== Asah2 Neutral ceramidase in Mus musculus ==

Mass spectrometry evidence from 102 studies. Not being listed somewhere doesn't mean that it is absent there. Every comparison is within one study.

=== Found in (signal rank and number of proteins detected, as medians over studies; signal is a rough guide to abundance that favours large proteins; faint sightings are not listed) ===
feces (Mus musculus with microbial community)  rank 47 of 170 (1 study)
feces  rank 89 of 560 (2 studies, 17 to 160)
feces (microbial community with Mus musculus)  rank 69 of 310 (3 studies, 48 to 99)
cecal contents (microbial community with Mus musculus)  rank 300 of 1800 (1 study)
cerebrospinal fluid  rank 480 of 1900 (3 studies, 460 to 820)
small intestine  rank 910 of 6900 (1 study)
urine  rank 310 of 610 (4 studies, 210 to 370)
small intestine epithelium  rank 860 of 4200 (2 studies, 560 to 1200)
intestinal villus  rank 440 of 1000 (1 study)
jejunum  rank 1300 of 4500 (4 studies, 490 to 2300)
saliva  rank 1200 of 2700 (1 study)
podocytes  rank 1900 of 7400 (1 study)
blood plasma  rank 1100 of 1900 (2 studies, 860 to 1300)
intestine  rank 2000 of 6000 (4 studies, 540 to 3100)
kidney tubules  rank 2400 of 6100 (2 studies, 1600 to 3300)
hepatoma cells  rank 3500 of 8600 (1 study)
liver endothelial cells  rank 2500 of 4100 (1 study)
pancreatic islets  rank 3600 of 8400 (3 studies, 2000 to 4000)
intestinal organoids  rank 2600 of 4400 (2 studies, 1500 to 3800)
muscle  rank 2400 of 3500 (1 study)
MIN6 cells  rank 3700 of 8300 (1 study)
cancer-associated fibroblasts  rank 3200 of 5500 (1 study)
liver sinusoidal endothelial cells  rank 3500 of 6500 (1 study)
kidney  rank 3600 of 6700 (7 studies, 2900 to 4600)
mIMCD3 cells  rank 3300 of 5500 (1 study)
colon  rank 3400 of 6000 (2 studies, 1600 to 5300)
stomach  rank 4000 of 8000 (2 studies, 2400 to 5700)
hippocampus  rank 3700 of 6800 (1 study)
ileum  rank 3600 of 6100 (1 study)
midbrain  rank 3300 of 5100 (1 study)
cortex  rank 3800 of 6700 (1 study)
liver  rank 3800 of 6400 (19 studies, middle half 3200 to 4900)
astrocytes  rank 4200 of 6800 (2 studies, 3900 to 4400)
tenocytes  rank 4000 of 6200 (1 study)
adipose tissue  rank 4100 of 6500 (1 study)
striatum  rank 4900 of 8800 (1 study)
ovary  rank 4700 of 7900 (1 study)
embryonic fibroblasts  rank 4800 of 8000 (4 studies, 4400 to 5600)
dorsal root ganglion  rank 5300 of 8800 (2 studies, 5000 to 5500)
pancreas  rank 5100 of 7900 (1 study)
brain  rank 5600 of 9100 (2 studies, 5000 to 6200)
gonadal white adipocytes  rank 5200 of 7600 (1 study)
kidney glomerulus  rank 5800 of 8800 (1 study)
thalamus  rank 6100 of 8800 (1 study)

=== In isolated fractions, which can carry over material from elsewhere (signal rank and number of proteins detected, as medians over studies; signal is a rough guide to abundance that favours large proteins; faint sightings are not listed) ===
feces, extracellular proteins (Mus musculus with microbial community)  rank 45 of 370 (1 study)
intestine, integral membranes  rank 190 of 1900 (1 study)
small intestinal epithelial cells, cytosol  rank 550 of 4900 (1 study)
small intestinal epithelial cells, membranes  rank 760 of 6400 (1 study)
dermal microvascular endothelial cells, extracellular vesicles  rank 550 of 3300 (1 study)
intestinal organoids, mitochondria  rank 790 of 2700 (1 study)
bone marrow, membranes  rank 1600 of 8900 (1 study)

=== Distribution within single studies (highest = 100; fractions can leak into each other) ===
kidney 100, liver 49, brain 39
dorsal spinal cord 100, dorsal root ganglion 44, paw skin 26
fractions of 4T1 cells: small extracellular vesicles 100, motile vesicles 68, 2800 g pellet 19, large extracellular vesicles 10, down to blebbisomes 5

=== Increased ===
cytoplasmic fraction of bone marrow cells from INR leukemic mice co-cultured with bone marrow endothelial cells; Compound 27 Elovl1 inhibitor (5 days) vs vehicle: 2.6-fold (n=3)
membrane fraction of bone marrow cells from INR leukemic mice co-cultured with bone marrow endothelial cells; Compound 27 Elovl1 inhibitor (7 days) vs vehicle: 2.5-fold (n=3)
mini-gut organoids grown from mouse Lgr5+ intestinal stem cells in Matrigel; differentiated enterocyte-like state (Wnt inhibition with IWP-2) vs crypt-like state (Wnt stimulation with CHIR99021): 190-fold (n=3)
mini-gut organoids grown in Matrigel from mouse Lgr5+ intestinal stem cells; differentiated (Wnt inhibition, IWP-2) vs crypt-like (Wnt stimulation, CHIR99021): 160-fold (n=3)
small intestinal organoids from VillinCreER T2 Cdk8 flox/flox Cdk19 knockout mice; 4-OHT-induced Cdk8 deletion (Cdk8/19 knockout) vs ethanol vehicle: 2-fold (n=3)
kidney of C57BL/6J mice; 4 weeks vs 1 week of age: 1.9-fold (n=10)
cultured primary mouse mast cells; IgE and IL-4 vs untreated: 1.8-fold (n=4)
back skin of adult mice; imiquimod with vehicle gel vs vehicle gel only: 1.8-fold (n=6)

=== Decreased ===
mouse embryonic fibroblasts and early iPSC colonies during reprogramming with Yamanaka factors; day 3 vs day 0 of reprogramming, CYLD-deficient: quantified only in KO day 0 (n=3)
Lin-negative leukemia stem cells sorted from spleens of leukemic mice; Slc6a6 (TauT) knockout vs wild type: 2.3-fold (n=5)
livers of adult female mice after 24 h fasting; hepatocyte Tsc1 knockout vs wild type: 1.6-fold (n=4)
livers of adult female mice after 24 h fasting; hepatocyte Tsc1 knockout with RagA GTP vs wild type: 1.7-fold (n=4)
cytoplasmic fraction of livers from 3-month-old C57BL/6 mice; hepatocyte Atg7 knockout with p62 S351A vs control: 2.2-fold
cytoplasmic fraction of livers from 3-month-old C57BL/6 mice; hepatocyte-specific Atg7 knockout vs control: 3.1-fold
conditioned medium of cultured pancreatic cancer cells derived from KPCP mouse tumors; BB94 vs DMSO: 1.7-fold (n=3)

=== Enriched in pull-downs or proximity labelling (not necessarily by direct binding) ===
anti-HA pull-downs from immortalized mouse embryonic fibroblasts; LysoTag lysosome IP vs mock IP, wild-type VPS35: 16-fold (n=6)
anti-HA pull-downs from immortalized mouse embryonic fibroblasts; LysoTag lysosome IP vs mock IP, VPS35 D620N: 21-fold (n=6)
anti-HA pull-downs from homozygous VPS35 D620N knock-in mouse embryonic fibroblasts; LysoTag lysosome IP vs mock IP: 12-fold (n=6)
lysosome immunoprecipitates from liver of adult mice; LysoTag (L+) lysosome IP vs control (L-) IP: 52-fold (n=3)

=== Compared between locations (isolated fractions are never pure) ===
extracellular vesicles from mouse 4T1 breast cancer cells; MoVes vs large EVs: 5.9-fold higher (n=3)
Mus musculus; dorsal spinal cord vs dorsal root ganglia: 2.2-fold higher (n=6)
laser-capture microdissected regions of mouse small intestine; crypt region (Paneth cell-enriched) vs villi: 7.5-fold lower (n=3)
Mus musculus; villi vs crypts, both pair-fed: quantified only in Villi pair-fed (n=7)
Mus musculus; kidney vs brain: 2.5-fold higher (n=2)
Mus musculus; Lgr5-high cells vs Lgr5-low cells: 2.2-fold lower (n=12)
Mus musculus; epithelial cell-enriched fraction vs whole jejunum tissue: 2.7-fold higher (n=9)